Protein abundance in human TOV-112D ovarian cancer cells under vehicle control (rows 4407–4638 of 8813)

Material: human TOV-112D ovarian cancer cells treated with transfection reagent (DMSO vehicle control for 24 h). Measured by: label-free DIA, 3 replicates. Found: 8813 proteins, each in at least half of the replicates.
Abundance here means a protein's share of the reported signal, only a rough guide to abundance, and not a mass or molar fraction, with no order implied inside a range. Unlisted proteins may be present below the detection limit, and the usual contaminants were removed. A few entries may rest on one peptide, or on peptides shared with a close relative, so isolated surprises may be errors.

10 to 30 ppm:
ACTR5 [Q9H9F9]; ACTR8 [Q9H981]; AMDHD2 [Q9Y303]; ANAPC2 [Q9UJX6]; ANK2 [Q01484]; APIP [Q96GX9]; ARNT [P27540]; ATAD2B [Q9ULI0]; ATG101 [Q9BSB4]; ATP11C [Q8NB49]; ATP1B1 [P05026]; B3GLCT [Q6Y288]; BAG4 [O95429]; BEND3 [Q5T5X7]; BLM [P54132]; BLOC1S3 [Q6QNY0]; BORCS6 [Q96GS4]; C1orf198 [Q9H425]; C2CD5 [Q86YS7]; CACNA2D1 [P54289]; CAMK2D [Q13557]; CAMLG [P49069].
CAMSAP2 [Q08AD1]; CBL [P22681]; CCDC32 [Q9BV29]; CD109 [Q6YHK3]; CDCA3 [Q99618]; CDK5RAP1 [Q96SZ6]; CDS2 [O95674]; CENPB [P07199]; CEP192 [Q8TEP8]; CERT1 [Q9Y5P4]; CFAP36 [Q96G28]; CHEK1 [O14757]; CIAO2A [Q9H5X1]; CIR1 [Q86X95]; CMTR2 [Q8IYT2]; COG1 [Q8WTW3]; COG3 [Q96JB2]; COG6 [Q9Y2V7]; COMMD10 [Q9Y6G5]; COMMD5 [Q9GZQ3]; COQ8A [Q8NI60]; COX19 [Q49B96].
CRLF3 [Q8IUI8]; CSGALNACT2 [Q8N6G5]; CTDP1 [Q9Y5B0]; CTSC [P53634]; CYBRD1 [Q53TN4]; CYSTM1 [Q9H1C7]; DAB2 [P98082]; DAGLB [Q8NCG7]; DCAF1 [Q9Y4B6]; DCTN6 [O00399]; DENND2B [P78524]; DERPC [P0CG12]; DNAJC1 [Q96KC8]; DPAGT1 [Q9H3H5]; ELOA [Q14241]; EML3 [Q32P44]; EPG5 [Q9HCE0]; ERBB2 [P04626]; EXTL2 [Q9UBQ6]; FAM118B [Q9BPY3]; FAM120B [Q96EK7]; FAM171B [Q6P995].
FBH1 [Q8NFZ0]; FUT8 [Q9BYC5]; FZD2 [Q14332]; GDE1 [Q9NZC3]; GEN1 [Q17RS7]; GGA1 [Q9UJY5]; GGPS1 [O95749]; GNB4 [Q9HAV0]; GPAT4 [Q86UL3]; GPR107 [Q5VW38]; GPX1 [P07203]; GRK2 [P25098]; H6PD [O95479]; HAUS6 [Q7Z4H7]; HECTD4 [Q9Y4D8]; HIRA [P54198]; HOXC11 [O43248]; IFIT5 [Q13325]; INCENP [Q9NQS7]; ITGA7 [Q13683]; ITGAE [P38570]; KCTD3 [Q9Y597].
KHDRBS3 [O75525]; KIF16B [Q96L93]; KIF21A [Q7Z4S6]; KLHDC4 [Q8TBB5]; KLHL13 [Q9P2N7]; LCMT1 [Q9UIC8]; LENG8 [Q96PV6]; LIG4 [P49917]; LRCH2 [Q5VUJ6]; LRCH3 [Q96II8]; LRIG2 [O94898]; MAPRE2 [Q15555]; MBD2 [Q9UBB5]; MED10 [Q9BTT4]; MED25 [Q71SY5]; MED9 [Q9NWA0]; MFAP3 [P55082]; MGAT1 [P26572]; MGAT5 [Q09328]; MIA2 [Q96PC5]; MIEF1 [L0R8F8]; MLF2 [Q15773].
MMACHC [Q9Y4U1]; MMP10 [P09238]; MMS22L [Q6ZRQ5]; MT-CYB [P00156]; MTCL2 [O94964]; MYC [P01106]; NAALAD2 [Q9Y3Q0]; NABP2 [Q9BQ15]; NBAS [A2RRP1]; NDUFA3 [O95167]; NPRL3 [Q12980]; NUCKS1 [Q9H1E3]; NUP42 [O15504]; OBSL1 [O75147]; OGFOD3 [Q6PK18]; PACS1 [Q6VY07]; PAK4 [O96013]; PAPSS2 [O95340]; PARVB [Q9HBI1]; PATZ1 [Q9HBE1]; PCK2 [Q16822]; PDE5A [O76074].
PDPR [Q8NCN5]; PINX1 [Q96BK5]; PNMA1 [Q8ND90]; POLR3A [O14802]; POLR3C [Q9BUI4]; PPP2R5A [Q15172]; PPP6R1 [Q9UPN7]; PRCC [Q92733]; PRNP [P04156]; PRPF18 [Q99633]; PRUNE1 [Q86TP1]; PTPRS [Q13332]; QSER1 [Q2KHR3]; QSOX1 [O00391]; RAB11FIP1 [Q6WKZ4]; RAB12 [Q6IQ22]; RAB2B [Q8WUD1]; RAF1 [P04049]; RAVER2 [Q9HCJ3]; RBM33 [Q96EV2]; RCOR2 [Q8IZ40]; REEP4 [Q9H6H4].
RELCH [Q9P260]; RETSAT [Q6NUM9]; RHOB [P62745]; RHOG [P84095]; RIPOR1 [Q6ZS17]; RLIG1 [Q8N999]; RNF149 [Q8NC42]; RPP38 [P78345]; RPUSD2 [Q8IZ73]; RRM2B [Q7LG56]; RRP8 [O43159]; RSRC1 [Q96IZ7]; RXRB [P28702]; SDC3 [O75056]; SEC61A2 [Q9H9S3]; SELENON [Q9NZV5]; SETDB1 [Q15047]; SGO2 [Q562F6]; SLC35B1 [P78383]; SLC35F6 [Q8N357]; SLC37A4 [O43826]; SMARCAD1 [Q9H4L7].
SMC5 [Q8IY18]; SMTN [P53814]; SNRNP48 [Q6IEG0]; SPG7 [Q9UQ90]; SPRY4 [Q9C004]; SPTY2D1 [Q68D10]; STARD3NL [O95772]; STX10 [O60499]; SUFU [Q9UMX1]; SUN1 [O94901]; SVIP [Q8NHG7]; SZRD1 [Q7Z422]; TAMM41 [Q96BW9]; TAP2 [Q03519]; TBC1D9B [Q66K14]; TBPL1 [P62380]; TDP2 [O95551]; THAP12 [O43422]; THYN1 [Q9P016]; TJP2 [Q9UDY2]; TLN2 [Q9Y4G6]; TMEM104 [Q8NE00].
TMEM126B [Q8IUX1]; TMEM237 [Q96Q45]; TNK2 [Q07912]; TP53BP2 [Q13625]; TRADD [Q15628]; TRAPPC11 [Q7Z392]; TRAPPC2L [Q9UL33]; TRAPPC5 [Q8IUR0]; TSSC4 [Q9Y5U2]; TTC38 [Q5R3I4]; TUBA8 [Q9NY65]; TVP23B [Q9NYZ1]; UBAC2 [Q8NBM4]; UBN1 [Q9NPG3]; UCKL1 [Q9NWZ5]; USP19 [O94966]; VMA12 [Q8N511]; VMA22 [Q96NT0]; WAPL [Q7Z5K2]; WASL [O00401]; WBP4 [O75554]; WDR83 [Q9BRX9].
WDR91 [A4D1P6]; WIPI2 [Q9Y4P8]; WLS [Q5T9L3]; ZC3H13 [Q5T200]; ZC3H7A [Q8IWR0]; ZC3H7B [Q9UGR2]; ZFYVE1 [Q9HBF4]; ZNF195 [O14628]; ZNF580 [Q9UK33]; ZNG1A [Q9BRT8]; ZNHIT2 [Q9UHR6]; ZWILCH [Q9H900].